Ribosomal oxygenase 2 (Riox2), Rattus norvegicus [Q8CFC1]

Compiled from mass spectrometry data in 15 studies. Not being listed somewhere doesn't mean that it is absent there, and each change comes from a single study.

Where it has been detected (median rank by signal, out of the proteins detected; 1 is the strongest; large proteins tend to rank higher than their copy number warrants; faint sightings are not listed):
* heart primordium: #1200 of 7200 (1 study)
* RCS cells: #870 of 3400 (1 study)
* PC12 cells: #1000 of 2900 (2 studies, 710 to 1300)
* primitive heart tube: #1700 of 7100 (1 study)
* thymus: #1600 of 3800 (1 study)
* Sertoli cells: #1800 of 4400 (1 study)
* INS-1E cells: #3000 of 10000 (1 study)
* cultured neuronal cells: #2800 of 6300 (1 study)
* INS-1 832/13 cells: #2100 of 3200 (1 study)
* INS-1 cells: #2700 of 5000 (1 study)
* spermatids: #2700 of 4200 (1 study)
* testis: #2800 of 4200 (2 studies, 2000 to 3600)
* spermatocytes: #2900 of 4300 (1 study)
* R28 cells: #2900 of 4200 (1 study)
* neurointermediate lobe of pituitary: #3900 of 7400 (2 studies, 3800 to 4000)

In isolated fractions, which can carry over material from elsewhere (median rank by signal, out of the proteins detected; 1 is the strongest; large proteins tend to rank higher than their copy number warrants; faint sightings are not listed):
* INS-1E cells, membranes: #1800 of 9300 (1 study)

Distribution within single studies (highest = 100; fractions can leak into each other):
* fractions of INS-1E cells: membranes 100, cytoplasm 50, whole 50, nucleus 16

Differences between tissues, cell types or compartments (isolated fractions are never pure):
* cytoplasm vs total lysate, in Rattus norvegicus INS-1E cells: 1.5× lower (n=3)
* membrane fraction vs total lysate, in Rattus norvegicus INS-1E cells: 1.6× higher (n=3)
* nucleus vs total lysate, in Rattus norvegicus INS-1E cells: 3.1× lower (n=3)